Primary human cholangiocytes treated with 3 µM Compound X versus vehicle for 18 hours

Compound X is a large, strongly basic heterobifunctional degrader that recruits CRBN to a kinase target. It caused bile duct epithelial hyperplasia in dogs and disrupts autophagy in cultured cells. Primary human intrahepatic cholangiocytes received 3 µM Compound X, the highest dose in this series and close to the concentration that kills half the cells after 48 hours, or DMSO vehicle for 18 hours.

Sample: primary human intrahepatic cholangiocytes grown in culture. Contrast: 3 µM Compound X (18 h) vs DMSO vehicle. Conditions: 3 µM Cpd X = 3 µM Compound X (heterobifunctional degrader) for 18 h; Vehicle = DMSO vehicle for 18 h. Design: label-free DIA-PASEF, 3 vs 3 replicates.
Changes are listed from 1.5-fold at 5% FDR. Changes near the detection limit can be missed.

Of 7473 proteins tested, 119 were higher and 44 lower in “3 µM Cpd X” than in “Vehicle”.

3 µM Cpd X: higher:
FABP3 (Fatty acid-binding protein, heart): 6.7×, 3/3 agree; HMGCS1 (Hydroxymethylglutaryl-CoA synthase, cytoplasmic): 4.9×, 3/3 agree; HMGCR (3-hydroxy-3-methylglutaryl-coenzyme A reductase): 4.2×, 3/3 agree; SQLE (Squalene monooxygenase): 4×, 3/3 agree; FDFT1 (Squalene synthase): 3.8×, 3/3 agree; C4A/C4B (Complement C4-A): 3.4×, 3/3 agree; CCN2 (CCN family member 2): 3.2×, 3/3 agree; IDI1 (Isopentenyl-diphosphate Delta-isomerase 1): 3.1×, 3/3 agree; CYP1B1 (Cytochrome P450 1B1): 2.8×, 3/3 agree; CCN1 (CCN family member 1): 2.8×, 3/3 agree; LDLR (Low-density lipoprotein receptor): 2.8×, 3/3 agree; SV2A (Synaptic vesicle glycoprotein 2A): 2.7×, 3/3 agree; ITM2B (Integral membrane protein 2B): 2.7×, 3/3 agree; NEU1 (Sialidase-1): 2.6×, 3/3 agree; SCD (Stearoyl-CoA desaturase): 2.6×, 3/3 agree; FADS1 (Acyl-CoA (8-3)-desaturase): 2.6×, 3/3 agree; APLP2 (Amyloid beta precursor like protein 2): 2.4×, 3/3 agree; ACSS2 (Acetyl-coenzyme A synthetase, cytoplasmic): 2.4×, 3/3 agree; IL21R (Interleukin-21 receptor): 2.4×, 3/3 agree; TMEM59 (Transmembrane protein 59): 2.4×, 3/3 agree; TM7SF2 (Delta(14)-sterol reductase TM7SF2): 2.4×, 3/3 agree; SNCA (Alpha-synuclein): 2.3×, 3/3 agree; ITM2C (Integral membrane protein 2C): 2.3×, 3/3 agree; COL2A1 (Collagen alpha-1(II) chain): 2.3×, 3/3 agree; MICOS10 (MICOS complex subunit MIC10): 2.2×, 3/3 agree; TFPI2 (Tissue factor pathway inhibitor 2): 2.2×, 3/3 agree; STAR (Steroidogenic acute regulatory protein, mitochondrial): 2.2×, 3/3 agree; FDPS (Farnesyl pyrophosphate synthase): 2.2×, 3/3 agree; NPC2 (NPC intracellular cholesterol transporter 2): 2.1×, 3/3 agree.
SLC2A3 (Solute carrier family 2, facilitated glucose transporter member 3): 2.1×, 3/3 agree; LGALSL (Galectin-related protein): 2.1×, 3/3 agree; NDFIP2 (NEDD4 family-interacting protein 2): 2.1×, 3/3 agree; CD59 (CD59 glycoprotein): 2.1×, 3/3 agree; CREG1 (Protein CREG1): 2×, 3/3 agree; ORMDL2 (ORM1-like protein 2): 2×, 3/3 agree; CXCL12 (Stromal cell-derived factor 1): 2×, 3/3 agree; LPIN1 (Phosphatidate phosphatase LPIN1): 2×, 3/3 agree; BACE1 (Beta-secretase 1): 2×, 3/3 agree; CYP51A1 (Lanosterol 14-alpha demethylase): 2×, 3/3 agree; FASN (Fatty acid synthase): 2×, 3/3 agree; PFKFB4 (6-phosphofructo-2-kinase/fructose-2,6-bisphosphatase 4): 2×, 3/3 agree; NCOA4 (Nuclear receptor coactivator 4): 2×, 3/3 agree; PLEKHB2 (Pleckstrin homology domain-containing family B member 2): 1.9×, 3/3 agree; SLC2A6 (Solute carrier family 2, facilitated glucose transporter member 6): 1.9×, 3/3 agree; LIFR (Leukemia inhibitory factor receptor): 1.9×, 3/3 agree; ING5 (Inhibitor of growth protein 5): 1.9×, 3/3 agree; MT1F (Metallothionein-1F): 1.9×, 3/3 agree; APP (Amyloid-beta precursor protein): 1.9×, 3/3 agree; FADS2 (Acyl-CoA 6-desaturase): 1.9×, 3/3 agree; IL1B (Interleukin-1 beta): 1.9×, 3/3 agree; TPP1 (Tripeptidyl-peptidase 1): 1.8×, 3/3 agree; TSPAN5 (Tetraspanin-5): 1.8×, 3/3 agree; CTSL (Procathepsin L): 1.8×, 3/3 agree; ACAT2 (Acetyl-CoA acetyltransferase, cytosolic): 1.8×, 3/3 agree; PTGS2 (Prostaglandin G/H synthase 2): 1.8×, 3/3 agree; MMP14 (Matrix metalloproteinase-14): 1.8×, 3/3 agree; DNER (Delta and Notch-like epidermal growth factor-related receptor): 1.8×, 3/3 agree; MRPS17 (Small ribosomal subunit protein uS17m): 1.8×, 3/3 agree.
PIP4P1 (Type 1 phosphatidylinositol 4,5-bisphosphate 4-phosphatase): 1.8×, 3/3 agree; GABARAP (Gamma-aminobutyric acid receptor-associated protein): 1.8×, 3/3 agree; TSPAN14 (Tetraspanin-14): 1.8×, 3/3 agree; PDGFRA (Platelet-derived growth factor receptor alpha): 1.8×, 3/3 agree; IFNGR1 (Interferon gamma receptor 1): 1.7×, 3/3 agree; COX6A1 (Cytochrome c oxidase subunit 6A1, mitochondrial): 1.7×, 3/3 agree; LIPA (Lysosomal acid lipase/cholesteryl ester hydrolase): 1.7×, 3/3 agree; S100A10 (Protein S100-A10): 1.7×, 3/3 agree; DNASE2 (Deoxyribonuclease-2-alpha): 1.7×, 3/3 agree; MVD (Diphosphomevalonate decarboxylase): 1.7×, 3/3 agree; PAM (Peptidyl-glycine alpha-amidating monooxygenase): 1.7×, 3/3 agree; STARD4 (StAR-related lipid transfer protein 4): 1.7×, 3/3 agree; COX5A (Cytochrome c oxidase subunit 5A, mitochondrial): 1.7×, 3/3 agree; CD55 (Complement decay-accelerating factor): 1.7×, 3/3 agree; MPV17L2 (Mpv17-like protein 2): 1.7×, 3/3 agree; B4GALT5 (Beta-1,4-galactosyltransferase 5): 1.7×, 3/3 agree; SPRY4 (Protein sprouty homolog 4): 1.7×, 3/3 agree; ACLY (ATP-citrate synthase): 1.7×, 3/3 agree; HLA-C (HLA class I histocompatibility antigen, C alpha chain): 1.7×, 3/3 agree; TIMP1 (Metalloproteinase inhibitor 1): 1.7×, 3/3 agree; RPS12 (Small ribosomal subunit protein eS12): 1.7×, 3/3 agree; BRMS1L (Breast cancer metastasis-suppressor 1-like protein): 1.7×, 3/3 agree; TNFRSF1A (Tumor necrosis factor receptor superfamily member 1A): 1.7×, 3/3 agree; HTRA3 (Serine protease HTRA3): 1.7×, 3/3 agree; COX11 (Cytochrome c oxidase assembly protein COX11, mitochondrial): 1.7×, 3/3 agree; HMOX1 (Heme oxygenase 1): 1.6×, 3/3 agree; FLVCR1 (Choline/ethanolamine transporter FLVCR1): 1.6×, 3/3 agree; CLDND1 (Claudin domain-containing protein 1): 1.6×, 3/3 agree; NDUFB7 (NADH dehydrogenase [ubiquinone] 1 beta subcomplex subunit 7): 1.6×, 3/3 agree.
DHCR24 (Delta(24)-sterol reductase): 1.6×, 3/3 agree; VASN (Vasorin): 1.6×, 3/3 agree; ACVR1B (Activin receptor type-1B): 1.6×, 3/3 agree; PDCD4 (Programmed cell death protein 4): 1.6×, 3/3 agree; IL4R (Interleukin-4 receptor subunit alpha): 1.6×, 3/3 agree; APOE (Apolipoprotein E): 1.6×, 3/3 agree; PRUNE2 (Protein prune homolog 2): 1.6×, 3/3 agree; DHCR7 (7-dehydrocholesterol reductase): 1.6×, 3/3 agree; PTPRS (Receptor-type tyrosine-protein phosphatase S): 1.6×, 3/3 agree; PLAU (Urokinase-type plasminogen activator): 1.6×, 3/3 agree; OSMR (Oncostatin-M-specific receptor subunit beta): 1.6×, 3/3 agree; PCYT2 (Ethanolamine-phosphate cytidylyltransferase): 1.6×, 3/3 agree; LTBR (Tumor necrosis factor receptor superfamily member 3): 1.6×, 3/3 agree; IGFBP7 (Insulin-like growth factor-binding protein 7): 1.6×, 3/3 agree; HSD17B7 (3-keto-steroid reductase/17-beta-hydroxysteroid dehydrogenase 7): 1.6×, 3/3 agree; SERF2 (Small EDRK-rich factor 2): 1.6×, 3/3 agree; NPTN (Neuroplastin): 1.6×, 3/3 agree; CPD (Carboxypeptidase D): 1.6×, 3/3 agree; PLAT (Tissue-type plasminogen activator): 1.6×, 3/3 agree; ADAM9 (Disintegrin and metalloproteinase domain-containing protein 9): 1.5×, 3/3 agree; IL33 (Interleukin-33): 1.5×, 3/3 agree; TAX1BP1 (Tax1-binding protein 1): 1.5×, 3/3 agree; BST1 (ADP-ribosyl cyclase/cyclic ADP-ribose hydrolase 2): 1.5×, 3/3 agree; IL6ST (Interleukin-6 receptor subunit beta): 1.5×, 3/3 agree; SPON2 (Spondin-2): 1.5×, 3/3 agree; SQSTM1 (Sequestosome-1): 1.5×, 3/3 agree; NBR1 (Next to BRCA1 gene 1 protein): 1.5×, 3/3 agree; WBP2 (WW domain-binding protein 2): 1.5×, 3/3 agree; BCKDHB (2-oxoisovalerate dehydrogenase subunit beta, mitochondrial): 1.5×, 3/3 agree.
MXRA8 (Matrix remodeling-associated protein 8): 1.5×, 3/3 agree; SLC20A1 (Sodium-dependent phosphate transporter 1): 1.5×, 3/3 agree; ACOT1 (Acyl-coenzyme A thioesterase 1): 1.5×, 3/3 agree.

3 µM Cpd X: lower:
CDC20 (Cell division cycle protein 20 homolog): 2.7×, 3/3 agree; ZWINT (Outer kinetochore KNL1 complex subunit ZWINT): 2.7×, 3/3 agree; CCNB1 (G2/mitotic-specific cyclin-B1): 2.5×, 3/3 agree; ANLN (Anillin): 2.4×, 3/3 agree; UBE2C (Ubiquitin-conjugating enzyme E2 C): 2.3×, 3/3 agree; CKAP2L (Cytoskeleton-associated protein 2-like): 2.2×, 3/3 agree; TOP2A (DNA topoisomerase 2-alpha): 2.2×, 3/3 agree; POT1 (Protection of telomeres protein 1): 2.1×, 3/3 agree; TPX2 (Targeting protein for Xklp2): 2×, 3/3 agree; PDE6D (Retinal rod rhodopsin-sensitive cGMP 3',5'-cyclic phosphodiesterase subunit delta): 2×, 3/3 agree; INCENP (Inner centromere protein): 2×, 3/3 agree; RRM2 (Ribonucleoside-diphosphate reductase subunit M2): 2×, 3/3 agree; LIMK1 (LIM domain kinase 1): 2×, 3/3 agree; RHBDD1 (Rhomboid-related protein 4): 2×, 3/3 agree; AURKB (Aurora kinase B): 2×, 3/3 agree.
CHAF1B (Chromatin assembly factor 1 subunit B): 2×, 3/3 agree; TACC3 (Transforming acidic coiled-coil-containing protein 3): 1.9×, 3/3 agree; SNAP91 (Clathrin coat assembly protein AP180): 1.9×, 3/3 agree; FAM111B (Serine protease FAM111B): 1.9×, 3/3 agree; TK1 (Thymidine kinase, cytosolic): 1.9×, 3/3 agree; CYBA (Cytochrome b-245 light chain): 1.9×, 3/3 agree; ASB3 (Ankyrin repeat and SOCS box protein 3): 1.9×, 3/3 agree; PLIN2 (Perilipin-2): 1.9×, 3/3 agree; PLK1 (Serine/threonine-protein kinase PLK1): 1.9×, 3/3 agree; GINS2 (DNA replication complex GINS protein PSF2): 1.9×, 3/3 agree; MMS22L (Protein MMS22-like): 1.8×, 3/3 agree; MKI67 (Proliferation marker protein Ki-67): 1.8×, 3/3 agree; UHRF1 (E3 ubiquitin-protein ligase UHRF1): 1.8×, 3/3 agree; KIFC1 (Kinesin-like protein KIFC1): 1.8×, 3/3 agree; PHETA2 (Sesquipedalian-2): 1.8×, 3/3 agree.
KIF11 (Kinesin-like protein KIF11): 1.7×, 3/3 agree; RAD18 (E3 ubiquitin-protein ligase RAD18): 1.7×, 3/3 agree; PLEK2 (Pleckstrin-2): 1.7×, 3/3 agree; KIF20A (Kinesin-like protein KIF20A): 1.7×, 3/3 agree; KPNA2 (Importin subunit alpha-1): 1.6×, 3/3 agree; SHCBP1 (SHC SH2 domain-binding protein 1): 1.6×, 3/3 agree; KIF22 (Kinesin-like protein KIF22): 1.6×, 3/3 agree; KIF2C (Kinesin-like protein KIF2C): 1.6×, 3/3 agree; SPDL1 (Protein Spindly): 1.6×, 3/3 agree; RRN3 (RNA polymerase I-specific transcription initiation factor RRN3): 1.6×, 3/3 agree; UBE2T (Ubiquitin-conjugating enzyme E2 T): 1.5×, 3/3 agree; TYMS (Thymidylate synthase): 1.5×, 3/3 agree; KIF20B (Kinesin-like protein KIF20B): 1.5×, 3/3 agree; BCL2L12 (Bcl-2-like protein 12): 1.5×, 3/3 agree.

After FABP3, the largest increases are in cholesterol-synthesis enzymes such as HMGCS1, HMGCR, SQLE and FDFT1. IDI1, TM7SF2, MVD, LDLR and NPC2 also rise, consistent with sterol-responsive signalling. The falling proteins are dominated by the mitotic and DNA-replication machinery, including AURKB, PLK1, CDC20, TK1 and MKI67, reflecting reduced proliferation. Stress- and injury-related proteins such as CCN1, CCN2 and PTGS2 also rise. The replicates are technical repeats from a single commercial cell lot.